Daphnia magna Isocitrate dehydrogenase (APZ42_033593)

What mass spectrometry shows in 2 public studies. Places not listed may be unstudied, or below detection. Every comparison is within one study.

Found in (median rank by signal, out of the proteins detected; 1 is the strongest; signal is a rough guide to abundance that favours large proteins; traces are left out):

* whole body | no. 370 of 4400 (1 study)
* gut | no. 520 of 5000 (1 study)
* whole organism | no. 390 of 2300 (1 study)